## SORT1 Sortilin 1, Macaca fascicularis [A0A2K5VHG2]

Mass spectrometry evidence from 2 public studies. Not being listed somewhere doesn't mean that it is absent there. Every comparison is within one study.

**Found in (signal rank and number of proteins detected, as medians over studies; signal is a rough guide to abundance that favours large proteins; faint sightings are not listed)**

• spinal cord: no. 1500 of 5200 (1 study)
• cerebral cortex: no. 1900 of 5300 (1 study)

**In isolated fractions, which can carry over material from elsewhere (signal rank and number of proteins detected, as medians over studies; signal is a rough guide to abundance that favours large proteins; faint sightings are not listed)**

• cerebral cortex, synaptosomes: no. 1400 of 7900 (1 study)